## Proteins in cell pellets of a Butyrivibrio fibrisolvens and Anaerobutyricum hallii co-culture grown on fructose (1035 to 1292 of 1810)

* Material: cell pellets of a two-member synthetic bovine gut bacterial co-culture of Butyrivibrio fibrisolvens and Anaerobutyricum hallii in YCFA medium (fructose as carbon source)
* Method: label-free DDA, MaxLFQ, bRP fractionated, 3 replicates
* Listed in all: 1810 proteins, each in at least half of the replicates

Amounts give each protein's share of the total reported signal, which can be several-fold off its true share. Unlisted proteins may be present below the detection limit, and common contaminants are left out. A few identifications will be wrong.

| Gene or accession | Protein name | Organism | Amount (%) | Found in |
| --- | --- | --- | --- | --- |
| SHI25388.1 | peptide chain release factor 1 | Butyrivibrio fibrisolvens | 0.014 | 3/3 |
| SHH66874.1 | Arginine/lysine/ornithine decarboxylase | Butyrivibrio fibrisolvens | 0.014 | 3/3 |
| SHI43864.1 | dihydroorotate dehydrogenase electron transfer subunit | Butyrivibrio fibrisolvens | 0.014 | 3/3 |
| WP_096241256.1 | peptide chain release factor 3 |  | 0.014 | 3/3 |
| WP_021906195.1 | anaerobic ribonucleoside-triphosphate reductase |  | 0.014 | 2/3 |
| SHI27689.1 | hypothetical protein SAMN02745229_02663 | Butyrivibrio fibrisolvens | 0.014 | 3/3 |
| SHI25986.1 | nitrogen fixation protein NifU | Butyrivibrio fibrisolvens | 0.014 | 2/3 |
| SHI70567.1 | putative N6-adenine-specific DNA methylase | Butyrivibrio fibrisolvens | 0.014 | 3/3 |
| SHH67197.1 | Carbohydrate binding module (family 6) | Butyrivibrio fibrisolvens | 0.014 | 3/3 |
| WP_096240406.1 | molecular chaperone DnaJ | Anaerobutyricum hallii | 0.014 | 3/3 |
| SHI31614.1 | mannose-1-phosphate guanylyltransferase | Butyrivibrio fibrisolvens | 0.014 | 3/3 |
| SHI77737.1 | acetolactate synthase, small subunit | Butyrivibrio fibrisolvens | 0.014 | 3/3 |
| SHI92754.1 | 4-alpha-glucanotransferase | Butyrivibrio fibrisolvens | 0.014 | 3/3 |
| WP_096239437.1 | redox-sensing transcriptional repressor Rex | Anaerobutyricum hallii | 0.014 | 3/3 |
| SHH82556.1 | MoxR-like ATPase | Butyrivibrio fibrisolvens | 0.014 | 3/3 |
| SHI76470.1 | Predicted oxidoreductase of the aldo/keto reductase family | Butyrivibrio fibrisolvens | 0.013 | 3/3 |
| WP_096240445.1 | amino acid ABC transporter ATP-binding protein | Anaerobutyricum hallii | 0.013 | 3/3 |
| SHI15347.1 | purine-binding chemotaxis protein CheW | Butyrivibrio fibrisolvens | 0.013 | 3/3 |
| SHI77936.1 | F-type H+-transporting ATPase subunit gamma | Butyrivibrio fibrisolvens | 0.013 | 3/3 |
| SHI26040.1 | PH domain-containing protein | Butyrivibrio fibrisolvens | 0.013 | 3/3 |
| WP_096239578.1 | phenylacetate--CoA ligase | Anaerobutyricum hallii | 0.013 | 3/3 |
| SHH04060.1 | Uncharacterized protein, UPF0160 family | Butyrivibrio fibrisolvens | 0.013 | 3/3 |
| SHH48736.1 | ribose-phosphate pyrophosphokinase | Butyrivibrio fibrisolvens | 0.013 | 3/3 |
| SHH54455.1 | zinc-ribbon domain-containing protein | Butyrivibrio fibrisolvens | 0.013 | 2/3 |
| SHH88049.1 | diguanylate cyclase (GGDEF) domain-containing protein | Butyrivibrio fibrisolvens | 0.013 | 3/3 |
| SHI12876.1 | ech hydrogenase subunit C | Butyrivibrio fibrisolvens | 0.013 | 3/3 |
| WP_013065257.1 | phosphoglycerate kinase |  | 0.013 | 2/3 |
| WP_096239005.1 | Asp-tRNA(Asn)/Glu-tRNA(Gln) amidotransferase subunit GatA | Anaerobutyricum hallii | 0.013 | 3/3 |
| SHI28078.1 | phosphoribosylaminoimidazolecarboxamide formyltransferase / IMP cyclohydrolase | Butyrivibrio fibrisolvens | 0.013 | 3/3 |
| WP_096241140.1 | F0F1 ATP synthase subunit alpha | Anaerobutyricum hallii | 0.013 | 2/3 |
| SHI28386.1 | hypothetical protein SAMN02745229_02752 | Butyrivibrio fibrisolvens | 0.013 | 2/3 |
| SHI17771.1 | diguanylate cyclase (GGDEF) domain-containing protein | Butyrivibrio fibrisolvens | 0.013 | 3/3 |
| WP_021907941.1 | 50S ribosomal protein L31 |  | 0.013 | 3/3 |
| WP_096239021.1 | phenylalanine--tRNA ligase subunit beta | Anaerobutyricum hallii | 0.013 | 3/3 |
| SHI05094.1 | small subunit ribosomal protein S1 | Butyrivibrio fibrisolvens | 0.013 | 3/3 |
| SHI20082.1 | DNA-binding transcriptional regulator, XRE-family HTH domain | Butyrivibrio fibrisolvens | 0.013 | 3/3 |
| SHJ04042.1 | Right handed beta helix region | Butyrivibrio fibrisolvens | 0.013 | 3/3 |
| SHI95733.1 | glutamate synthase (ferredoxin) | Butyrivibrio fibrisolvens | 0.013 | 3/3 |
| SHI04250.1 | Capsular polysaccharide biosynthesis protein | Butyrivibrio fibrisolvens | 0.013 | 3/3 |
| WP_021907108.1 | orotate phosphoribosyltransferase |  | 0.013 | 2/3 |
| SHI04270.1 | exopolysaccharide biosynthesis polyprenyl glycosylphosphotransferase | Butyrivibrio fibrisolvens | 0.013 | 3/3 |
| SHJ01379.1 | polar amino acid transport system substrate-binding protein | Butyrivibrio fibrisolvens | 0.013 | 3/3 |
| WP_021908282.1 | ribosome biogenesis GTPase Der |  | 0.013 | 3/3 |
| SHI25466.1 | acetylornithine/N-succinyldiaminopimelate aminotransferase | Butyrivibrio fibrisolvens | 0.013 | 2/3 |
| SHH83645.1 | polyphosphate kinase | Butyrivibrio fibrisolvens | 0.013 | 3/3 |
| WP_096239006.1 | Asp-tRNA(Asn)/Glu-tRNA(Gln) amidotransferase subunit GatB | Anaerobutyricum hallii | 0.013 | 3/3 |
| SHI15921.1 | GTP pyrophosphokinase | Butyrivibrio fibrisolvens | 0.013 | 3/3 |
| SHI24140.1 | GTP-binding protein Era | Butyrivibrio fibrisolvens | 0.013 | 3/3 |
| SHH89950.1 | small GTP-binding protein domain-containing protein | Butyrivibrio fibrisolvens | 0.013 | 3/3 |
| SHI25459.1 | N-acetylglutamate kinase | Butyrivibrio fibrisolvens | 0.013 | 3/3 |
| SHI92549.1 | hypothetical protein SAMN02745229_03849 | Butyrivibrio fibrisolvens | 0.013 | 3/3 |
| SHJ00265.1 | hypothetical protein SAMN02745229_03958 | Butyrivibrio fibrisolvens | 0.013 | 3/3 |
| WP_021907615.1 | PFL family protein |  | 0.013 | 3/3 |
| SHI19987.1 | LacI family transcriptional regulator | Butyrivibrio fibrisolvens | 0.013 | 3/3 |
| WP_021907073.1 | NADH dehydrogenase | Anaerobutyricum hallii | 0.013 | 3/3 |
| CS5B02G496000.1 |  |  | 0.013 | 3/3 |
| SHI95698.1 | glutamate synthase (NADPH/NADH) small chain | Butyrivibrio fibrisolvens | 0.013 | 3/3 |
| SHH43655.1 | GTP-binding protein LepA | Butyrivibrio fibrisolvens | 0.013 | 3/3 |
| SHI72841.1 | serine O-acetyltransferase | Butyrivibrio fibrisolvens | 0.013 | 3/3 |
| WP_096239584.1 | pyridoxal phosphate-dependent aminotransferase | Anaerobutyricum soehngenii | 0.012 | 3/3 |
| SHI18631.1 | GTP cyclohydrolase I | Butyrivibrio fibrisolvens | 0.012 | 3/3 |
| WP_096241576.1 | amidophosphoribosyltransferase |  | 0.012 | 3/3 |
| SHI58950.1 | Ribosomal protein L7Ae | Butyrivibrio fibrisolvens | 0.012 | 3/3 |
| SHI72715.1 | hypothetical protein SAMN02745229_03529 | Butyrivibrio fibrisolvens | 0.012 | 3/3 |
| CS3D02G052100.1.cds1 |  |  | 0.012 | 3/3 |
| SHH69892.1 | N-carbamoylputrescine amidase | Butyrivibrio fibrisolvens | 0.012 | 2/3 |
| SHI93411.1 | Glycosyl hydrolase family 67 N-terminus | Butyrivibrio fibrisolvens | 0.012 | 3/3 |
| SHH68513.1 | fructokinase | Butyrivibrio fibrisolvens | 0.012 | 3/3 |
| WP_096239448.1 | acetyl-CoA carboxylase biotin carboxyl carrier protein | Anaerobutyricum hallii | 0.012 | 3/3 |
| SHH67134.1 | ferrous iron transport protein B | Butyrivibrio fibrisolvens | 0.012 | 3/3 |
| SHI28631.1 | peptidyl-tRNA hydrolase, PTH1 family | Butyrivibrio fibrisolvens | 0.012 | 3/3 |
| SHJ06721.1 | hypothetical protein SAMN02745229_04050 | Butyrivibrio fibrisolvens | 0.012 | 3/3 |
| SHI26057.1 | CubicO group peptidase, beta-lactamase class C family | Butyrivibrio fibrisolvens | 0.012 | 3/3 |
| SHI29587.1 | 5'-nucleotidase /3'-nucleotidase /exopolyphosphatase | Butyrivibrio fibrisolvens | 0.012 | 3/3 |
| SHH83063.1 | aspartate carbamoyltransferase | Butyrivibrio fibrisolvens | 0.012 | 3/3 |
| WP_096240949.1 | hypothetical protein | Anaerobutyricum hallii | 0.012 | 3/3 |
| SHH02283.1 | argininosuccinate lyase | Butyrivibrio fibrisolvens | 0.012 | 3/3 |
| WP_096241507.1 | YidC/Oxa1 family membrane protein insertase | Anaerobutyricum hallii | 0.012 | 3/3 |
| WP_021907603.1 | peptidylprolyl isomerase |  | 0.012 | 3/3 |
| WP_096239444.1 | enoyl-[acyl-carrier-protein] reductase FabK |  | 0.012 | 3/3 |
| SHI52630.1 | glycerol kinase | Butyrivibrio fibrisolvens | 0.012 | 3/3 |
| SHI04682.1 | c-di-AMP phosphodiesterase, consists of a GGDEF-like and DHH domains | Butyrivibrio fibrisolvens | 0.012 | 3/3 |
| SHJ04542.1 | Uncharacterized protein YPO0396 | Butyrivibrio fibrisolvens | 0.012 | 3/3 |
| SHI84498.1 | 4-hydroxy-3-methylbut-2-enyl diphosphate reductase | Butyrivibrio fibrisolvens | 0.012 | 3/3 |
| WP_021908156.1 | iMP cyclohydrolase-like protein |  | 0.012 | 3/3 |
| SHH49143.1 | methyl-accepting chemotaxis protein | Butyrivibrio fibrisolvens | 0.012 | 3/3 |
| SHI15204.1 | cation-transporting ATPase E | Butyrivibrio fibrisolvens | 0.012 | 3/3 |
| SHI90054.1 | UDP-N-acetylmuramoylalanyl-D-glutamate--2,6-diaminopimelate ligase | Butyrivibrio fibrisolvens | 0.012 | 3/3 |
| WP_021907797.1 | translational GTPase TypA |  | 0.012 | 3/3 |
| WP_096241308.1 | isoleucine--tRNA ligase | Anaerobutyricum hallii | 0.012 | 3/3 |
| SHH48616.1 | 5'-deoxynucleotidase | Butyrivibrio fibrisolvens | 0.012 | 3/3 |
| SHI15130.1 | hypothetical protein SAMN02745229_01676 | Butyrivibrio fibrisolvens | 0.012 | 3/3 |
| SHH42765.1 | ACT domain-containing protein | Butyrivibrio fibrisolvens | 0.012 | 3/3 |
| SHJ09866.1 | exodeoxyribonuclease-3 | Butyrivibrio fibrisolvens | 0.012 | 3/3 |
| SHI24404.1 | prephenate dehydrogenase | Butyrivibrio fibrisolvens | 0.012 | 3/3 |
| WP_096239364.1 | ATP-dependent Clp protease ATP-binding subunit ClpX | Anaerobutyricum hallii | 0.012 | 3/3 |
| SHH02768.1 | small conductance mechanosensitive channel | Butyrivibrio fibrisolvens | 0.012 | 3/3 |
| SHJ07763.1 | Methyltransferase domain-containing protein | Butyrivibrio fibrisolvens | 0.012 | 3/3 |
| SHI36521.1 | Membrane protein implicated in regulation of membrane protease activity | Butyrivibrio fibrisolvens | 0.012 | 3/3 |
| SHH41547.1 | FHA domain-containing protein | Butyrivibrio fibrisolvens | 0.012 | 3/3 |
| SHI38237.1 | 4-O-beta-D-mannosyl-D-glucose phosphorylase | Butyrivibrio fibrisolvens | 0.012 | 3/3 |
| WP_096241569.1 | threonine ammonia-lyase | Anaerobutyricum hallii | 0.012 | 3/3 |
| SHI22963.1 | Holliday junction DNA helicase subunit RuvA | Butyrivibrio fibrisolvens | 0.012 | 3/3 |
| SHI22466.1 | Arsenate reductase, glutaredoxin family | Butyrivibrio fibrisolvens | 0.011 | 3/3 |
| WP_096239480.1 | methionyl aminopeptidase |  | 0.011 | 3/3 |
| SHI04456.1 | hypothetical protein SAMN02745229_01384 | Butyrivibrio fibrisolvens | 0.011 | 3/3 |
| SHI28321.1 | teichoic acid transport system ATP-binding protein | Butyrivibrio fibrisolvens | 0.011 | 3/3 |
| WP_021908331.1 | F0F1 ATP synthase subunit beta | Anaerobutyricum hallii | 0.011 | 2/3 |
| SHI28302.1 | Glycosyltransferase, GT2 family | Butyrivibrio fibrisolvens | 0.011 | 3/3 |
| WP_096239576.1 | indolepyruvate ferredoxin oxidoreductase subunit alpha | Anaerobutyricum hallii | 0.011 | 2/3 |
| WP_096240875.1 | preprotein translocase subunit SecA |  | 0.011 | 3/3 |
| SHI53463.1 | F-type H+-transporting ATPase subunit delta | Butyrivibrio fibrisolvens | 0.011 | 3/3 |
| SHH01729.1 | protein of unknown function | Butyrivibrio fibrisolvens | 0.011 | 3/3 |
| SHJ09168.1 | Phosphotransferase enzyme family protein | Butyrivibrio fibrisolvens | 0.011 | 3/3 |
| WP_096238994.1 | ornithine carbamoyltransferase |  | 0.011 | 3/3 |
| SHH85849.1 | Endo-1,4-beta-xylanase, GH35 family | Butyrivibrio fibrisolvens | 0.011 | 3/3 |
| SHH92879.1 | Methyltransferase domain-containing protein | Butyrivibrio fibrisolvens | 0.011 | 3/3 |
| SHI10649.1 | inositol transport system substrate-binding protein | Butyrivibrio fibrisolvens | 0.011 | 3/3 |
| SHI04078.1 | Glycosyltransferase family 52 | Butyrivibrio fibrisolvens | 0.011 | 3/3 |
| SHI52092.1 | UPF0042 nucleotide-binding protein | Butyrivibrio fibrisolvens | 0.011 | 2/3 |
| SHI28598.1 | methyl-accepting chemotaxis protein | Butyrivibrio fibrisolvens | 0.011 | 2/3 |
| SHH69680.1 | hypothetical protein SAMN02745229_00849 | Butyrivibrio fibrisolvens | 0.011 | 3/3 |
| SHH47680.1 | ribonuclease-3 | Butyrivibrio fibrisolvens | 0.011 | 3/3 |
| WP_096240846.1 | histidine--tRNA ligase | Anaerobutyricum hallii | 0.011 | 3/3 |
| SHI20089.1 | thymidine kinase | Butyrivibrio fibrisolvens | 0.011 | 2/3 |
| SHI11772.1 |  | Butyrivibrio fibrisolvens | 0.011 | 3/3 |
| SHI15235.1 | septum site-determining protein MinC | Butyrivibrio fibrisolvens | 0.011 | 3/3 |
| SHI31335.1 | Glycosyltransferase involved in cell wall bisynthesis | Butyrivibrio fibrisolvens | 0.011 | 3/3 |
| SHH69474.1 | Pyridoxamine 5'-phosphate oxidase | Butyrivibrio fibrisolvens | 0.011 | 3/3 |
| SHI11888.1 | dinuclear metal center protein, YbgI/SA1388 family | Butyrivibrio fibrisolvens | 0.011 | 3/3 |
| SHI29443.1 | cell division protease FtsH | Butyrivibrio fibrisolvens | 0.011 | 3/3 |
| SHI73286.1 | hypothetical protein SAMN02745229_03543 | Butyrivibrio fibrisolvens | 0.011 | 2/3 |
| SHH04490.1 | 2-phosphosulfolactate phosphatase | Butyrivibrio fibrisolvens | 0.011 | 3/3 |
| WP_096241393.1 | F0F1 ATP synthase subunit alpha |  | 0.011 | 3/3 |
| SHI32701.1 | radical SAM additional 4Fe4S-binding SPASM domain-containing protein | Butyrivibrio fibrisolvens | 0.011 | 3/3 |
| SHI03297.1 | UDP-glucose 4-epimerase | Butyrivibrio fibrisolvens | 0.011 | 2/3 |
| SHH04023.1 | hypothetical protein SAMN02745229_00064 | Butyrivibrio fibrisolvens | 0.011 | 2/3 |
| SHI98181.1 | ATP-dependent Clp protease ATP-binding subunit ClpB | Butyrivibrio fibrisolvens | 0.011 | 3/3 |
| SHI31892.1 | Glycosyltransferase involved in cell wall bisynthesis | Butyrivibrio fibrisolvens | 0.011 | 2/3 |
| WP_096241449.1 | ATP-binding protein |  | 0.01 | 3/3 |
| SHI04368.1 | UDP-N-acetylmuramate--alanine ligase | Butyrivibrio fibrisolvens | 0.01 | 3/3 |
| AVO75011.1 | outer membrane insertion signal | Megasphaera elsdenii | 0.01 | 3/3 |
| SHH53697.1 | shikimate dehydrogenase | Butyrivibrio fibrisolvens | 0.01 | 3/3 |
| SHI03572.1 | Glycosyltransferase involved in cell wall bisynthesis | Butyrivibrio fibrisolvens | 0.01 | 3/3 |
| SHI52050.1 | UDP-N-acetylmuramate dehydrogenase | Butyrivibrio fibrisolvens | 0.01 | 3/3 |
| SHI25858.1 | fumarate hydratase subunit alpha | Butyrivibrio fibrisolvens | 0.01 | 3/3 |
| SHH68005.1 | DNA mismatch repair protein MutS2 | Butyrivibrio fibrisolvens | 0.01 | 3/3 |
| SHI25521.1 | Protein of unknown function | Butyrivibrio fibrisolvens | 0.01 | 3/3 |
| SHI25265.1 | uncharacterized protein, PH0010 family/AmmeMemoRadiSam system protein A/AmmeMemoRadiSam system protein B | Butyrivibrio fibrisolvens | 0.01 | 3/3 |
| SHH83542.1 | chorismate mutase | Butyrivibrio fibrisolvens | 0.01 | 3/3 |
| WP_021907988.1 | cell division protein FtsZ |  | 0.01 | 2/3 |
| WP_096240837.1 | aspartate--tRNA ligase |  | 0.01 | 3/3 |
| SHI56557.1 | tRNA uridine 5-carboxymethylaminomethyl modification enzyme | Butyrivibrio fibrisolvens | 0.01 | 3/3 |
| SHI26899.1 | large subunit ribosomal protein L33 | Butyrivibrio fibrisolvens | 0.01 | 3/3 |
| SHH13385.1 | ADP-ribose pyrophosphatase | Butyrivibrio fibrisolvens | 0.01 | 3/3 |
| SHI91550.1 | ABC-2 type transport system ATP-binding protein | Butyrivibrio fibrisolvens | 0.01 | 3/3 |
| WP_096241365.1 | leucyl aminopeptidase | Anaerobutyricum hallii | 0.01 | 3/3 |
| WP_096239708.1 | O-acetylhomoserine aminocarboxypropyltransferase/cysteine synthase | Anaerobutyricum hallii | 0.01 | 3/3 |
| SHH42980.1 | Nicotinamidase-related amidase | Butyrivibrio fibrisolvens | 0.01 | 3/3 |
| SHI20726.1 | ribosomal protein L11 methyltransferase | Butyrivibrio fibrisolvens | 0.01 | 3/3 |
| SHH48930.1 | alcohol dehydrogenase | Butyrivibrio fibrisolvens | 0.01 | 3/3 |
| SHI88663.1 | UDP-2-acetamido-2,6-beta-L-arabino-hexul-4-ose reductase | Butyrivibrio fibrisolvens | 0.01 | 2/3 |
| SHI90297.1 | 23S rRNA (adenine2503-C2)-methyltransferase | Butyrivibrio fibrisolvens | 0.0099 | 3/3 |
| SHI10664.1 | methyl-accepting chemotaxis protein | Butyrivibrio fibrisolvens | 0.0099 | 3/3 |
| SHH03082.1 | queuine tRNA-ribosyltransferase | Butyrivibrio fibrisolvens | 0.0099 | 3/3 |
| SHI48706.1 | P-loop protein of unknown function | Butyrivibrio fibrisolvens | 0.0098 | 3/3 |
| SHH68451.1 | UDPglucose--hexose-1-phosphate uridylyltransferase | Butyrivibrio fibrisolvens | 0.0098 | 3/3 |
| SHJ10982.1 | adenosylcobyric acid synthase (glutamine-hydrolysing) | Butyrivibrio fibrisolvens | 0.0098 | 3/3 |
| SHI97964.1 | putative ATPase | Butyrivibrio fibrisolvens | 0.0097 | 3/3 |
| WP_096239187.1 | cobalamin biosynthesis protein CobW | Anaerobutyricum hallii | 0.0097 | 2/3 |
| SHH47725.1 | condensin subunit Smc | Butyrivibrio fibrisolvens | 0.0097 | 3/3 |
| SHI53950.1 | serine protease Do | Butyrivibrio fibrisolvens | 0.0097 | 3/3 |
| SHJ01556.1 | Protein of unknown function | Butyrivibrio fibrisolvens | 0.0097 | 3/3 |
| SHI52717.1 | phosphate:Na+ symporter | Butyrivibrio fibrisolvens | 0.0096 | 3/3 |
| SHI03499.1 | HAD-superfamily phosphatase, subfamily IIIC/FkbH-like domain-containing protein | Butyrivibrio fibrisolvens | 0.0096 | 3/3 |
| SHJ06930.1 | Phosphorylase superfamily protein | Butyrivibrio fibrisolvens | 0.0096 | 3/3 |
| WP_096241341.1 | UDP-glucose 4-epimerase GalE |  | 0.0096 | 3/3 |
| SHI18212.1 | extracellular solute-binding protein, family 3 | Butyrivibrio fibrisolvens | 0.0096 | 3/3 |
| SHI02938.1 | TupA-like ATPgrasp | Butyrivibrio fibrisolvens | 0.0095 | 3/3 |
| CS3B02G062900.1.cds1 |  |  | 0.0095 | 3/3 |
| SHH90601.1 | Uncharacterized conserved protein YbbK, DUF523 family | Butyrivibrio fibrisolvens | 0.0095 | 2/3 |
| SHI15336.1 | chemotaxis protein CheC | Butyrivibrio fibrisolvens | 0.0095 | 2/3 |
| WP_096238961.1 | single-stranded DNA-binding protein | Anaerobutyricum hallii | 0.0095 | 2/3 |
| SHI84278.1 | shikimate kinase | Butyrivibrio fibrisolvens | 0.0095 | 2/3 |
| WP_021907702.1 | Fe-S cluster assembly scaffold protein NifU |  | 0.0095 | 3/3 |
| SHI24225.1 | redox-sensing transcriptional repressor | Butyrivibrio fibrisolvens | 0.0095 | 3/3 |
| SHI78906.1 | Acetyltransferase (GNAT) family protein | Butyrivibrio fibrisolvens | 0.0095 | 3/3 |
| SHI22471.1 | L-glyceraldehyde 3-phosphate reductase | Butyrivibrio fibrisolvens | 0.0095 | 3/3 |
| SHI35109.1 | hypothetical protein SAMN02745229_02947 | Butyrivibrio fibrisolvens | 0.0095 | 3/3 |
| SHI39334.1 | ABC-2 type transport system ATP-binding protein | Butyrivibrio fibrisolvens | 0.0095 | 3/3 |
| SHI11820.1 | hydrogenase nickel incorporation protein HypB | Butyrivibrio fibrisolvens | 0.0095 | 3/3 |
| WP_021906997.1 | tyrosine--tRNA ligase | Anaerobutyricum hallii | 0.0095 | 3/3 |
| WP_021906139.1 | arginine--tRNA ligase | Anaerobutyricum hallii | 0.0094 | 2/3 |
| WP_096241417.1 | D-alanine--D-alanine ligase |  | 0.0094 | 3/3 |
| WP_096238846.1 | Fe-S-containing hydro-lyase | Anaerobutyricum hallii | 0.0094 | 3/3 |
| SHH13067.1 | conserved hypothetical protein, ribA/ribD-fused | Butyrivibrio fibrisolvens | 0.0093 | 2/3 |
| SHI94887.1 | hypothetical protein SAMN02745229_03880 | Butyrivibrio fibrisolvens | 0.0093 | 3/3 |
| SHJ03046.1 | tagaturonate reductase | Butyrivibrio fibrisolvens | 0.0093 | 3/3 |
| SHH94296.1 | guanylate kinase | Butyrivibrio fibrisolvens | 0.0093 | 3/3 |
| SHI24461.1 | indolepyruvate ferredoxin oxidoreductase beta subunit | Butyrivibrio fibrisolvens | 0.0093 | 2/3 |
| WP_096239391.1 | LL-diaminopimelate aminotransferase | Anaerobutyricum hallii | 0.0093 | 3/3 |
| WP_021906412.1 | RNA polymerase sigma factor RpoD |  | 0.0092 | 3/3 |
| SHH83031.1 | aspartate carbamoyltransferase regulatory subunit | Butyrivibrio fibrisolvens | 0.0092 | 3/3 |
| SHI60124.1 | 23S rRNA (uracil-5-)-methyltransferase RumA | Butyrivibrio fibrisolvens | 0.0092 | 3/3 |
| SHI15702.1 | Transcriptional regulator, contains XRE-family HTH domain | Butyrivibrio fibrisolvens | 0.0092 | 3/3 |
| WP_021906390.1 | SDR family oxidoreductase |  | 0.0091 | 3/3 |
| SHH69235.1 | hypothetical protein SAMN02745229_00834 | Butyrivibrio fibrisolvens | 0.0091 | 2/3 |
| SHH67655.1 | beta-glucosidase | Butyrivibrio fibrisolvens | 0.0091 | 3/3 |
| SHJ01198.1 | DNA-binding transcriptional regulator, LysR family | Butyrivibrio fibrisolvens | 0.0091 | 3/3 |
| SHH69940.1 | carboxynorspermidine decarboxylase | Butyrivibrio fibrisolvens | 0.0091 | 3/3 |
| SHI29250.1 | 5-bromo-4-chloroindolyl phosphate hydrolysis protein | Butyrivibrio fibrisolvens | 0.0091 | 3/3 |
| SHI22971.1 | Holliday junction DNA helicase subunit RuvB | Butyrivibrio fibrisolvens | 0.0091 | 3/3 |
| SHI15088.1 | RNA polymerase primary sigma factor | Butyrivibrio fibrisolvens | 0.009 | 2/3 |
| WP_096239614.1 | translation initiation factor IF-2 | Anaerobutyricum hallii | 0.009 | 3/3 |
| WP_096240959.1 | aminoacyl-histidine dipeptidase | Anaerobutyricum hallii | 0.009 | 3/3 |
| WP_013064050.1 | HU family DNA-binding protein |  | 0.009 | 3/3 |
| SHH12410.1 | putative aldouronate transport system permease protein | Butyrivibrio fibrisolvens | 0.009 | 3/3 |
| SHI11162.1 | protein-tyrosine phosphatase | Butyrivibrio fibrisolvens | 0.009 | 2/3 |
| SHI40490.1 | dihydrodipicolinate reductase | Butyrivibrio fibrisolvens | 0.009 | 2/3 |
| SHI16710.1 | beta-galactosidase | Butyrivibrio fibrisolvens | 0.009 | 3/3 |
| SHI18800.1 | fibro-slime domain-containing protein/pilin isopeptide linkage domain-containing protein | Butyrivibrio fibrisolvens | 0.0089 | 3/3 |
| SHH83816.1 | hypothetical protein SAMN02745229_00950 | Butyrivibrio fibrisolvens | 0.0089 | 2/3 |
| SHH66913.1 | spermidine synthase | Butyrivibrio fibrisolvens | 0.0089 | 2/3 |
| SHI23258.1 | radical SAM family uncharacterized protein | Butyrivibrio fibrisolvens | 0.0089 | 3/3 |
| WP_021907382.1 | carbamoyl phosphate synthase small subunit |  | 0.0089 | 3/3 |
| WP_096238976.1 | glutamate-1-semialdehyde 2,1-aminomutase |  | 0.0088 | 3/3 |
| WP_096240735.1 | 5-(carboxyamino)imidazole ribonucleotide mutase |  | 0.0088 | 3/3 |
| SHH53993.1 | transcriptional repressor NrdR | Butyrivibrio fibrisolvens | 0.0088 | 3/3 |
| WP_096239633.1 | aminopeptidase |  | 0.0088 | 3/3 |
| SHI03398.1 | asparagine synthase (glutamine-hydrolysing) | Butyrivibrio fibrisolvens | 0.0087 | 3/3 |
| WP_096239010.1 | threonine--tRNA ligase | Anaerobutyricum hallii | 0.0087 | 3/3 |
| SHI90458.1 | His Kinase A (phospho-acceptor) domain-containing protein | Butyrivibrio fibrisolvens | 0.0087 | 3/3 |
| SHI28085.1 | IMP cyclohydrolase | Butyrivibrio fibrisolvens | 0.0087 | 3/3 |
| WP_021906797.1 | aspartate carbamoyltransferase regulatory subunit |  | 0.0087 | 2/3 |
| SHI43040.1 | putative aldouronate transport system substrate-binding protein | Butyrivibrio fibrisolvens | 0.0087 | 3/3 |
| WP_096239176.1 | AAA family ATPase | Anaerobutyricum hallii | 0.0086 | 3/3 |
| SHI96615.1 | N-6 DNA Methylase | Butyrivibrio fibrisolvens | 0.0086 | 3/3 |
| SHI59941.1 | DNA repair protein RecN (Recombination protein N) | Butyrivibrio fibrisolvens | 0.0086 | 3/3 |
| SHH69736.1 | hypothetical protein SAMN02745229_00851 | Butyrivibrio fibrisolvens | 0.0086 | 3/3 |
| SHI90019.1 | single-stranded-DNA-specific exonuclease | Butyrivibrio fibrisolvens | 0.0086 | 3/3 |
| SHI30074.1 | Uncharacterized protein YqfA, UPF0365 family | Butyrivibrio fibrisolvens | 0.0085 | 2/3 |
| SHI96762.1 | hypothetical protein SAMN02745229_03907 | Butyrivibrio fibrisolvens | 0.0085 | 3/3 |
| SHH47385.1 | spermidine/putrescine transport system permease protein | Butyrivibrio fibrisolvens | 0.0085 | 3/3 |
| SHH90006.1 | Dynamin family protein | Butyrivibrio fibrisolvens | 0.0085 | 3/3 |
| SHH10662.1 | hypothetical protein SAMN02745229_00239 | Butyrivibrio fibrisolvens | 0.0085 | 3/3 |
| SHI15587.1 | hypothetical protein SAMN02745229_01720 | Butyrivibrio fibrisolvens | 0.0084 | 2/3 |
| WP_005344620.1 | translation initiation factor IF-1 |  | 0.0084 | 2/3 |
| WP_013065231.1 | phosphoenolpyruvate carboxykinase (ATP) |  | 0.0084 | 2/3 |
| SHH88706.1 | DNA mismatch repair protein MutL | Butyrivibrio fibrisolvens | 0.0084 | 3/3 |
| SHI28408.1 | Glycosyltransferase involved in cell wall bisynthesis | Butyrivibrio fibrisolvens | 0.0084 | 3/3 |
| WP_021906536.1 | bifunctional phosphoserine phosphatase/homoserine phosphotransferase ThrH | Anaerobutyricum hallii | 0.0084 | 2/3 |
| SHI13035.1 | hypothetical protein SAMN02745229_01584 | Butyrivibrio fibrisolvens | 0.0084 | 2/3 |
| SHI15525.1 | flagellar hook protein FlgE | Butyrivibrio fibrisolvens | 0.0084 | 3/3 |
| WP_021907130.1 | septum site-determining protein MinD |  | 0.0084 | 3/3 |
| SHI28627.1 | transcription-repair coupling factor (superfamily II helicase) | Butyrivibrio fibrisolvens | 0.0083 | 3/3 |
| SHI77776.1 | acetolactate synthase, large subunit | Butyrivibrio fibrisolvens | 0.0083 | 3/3 |
| SHI24442.1 | S-adenosylmethionine:tRNA ribosyltransferase-isomerase | Butyrivibrio fibrisolvens | 0.0083 | 3/3 |
| SHI33166.1 | RmlD substrate binding domain-containing protein | Butyrivibrio fibrisolvens | 0.0083 | 2/3 |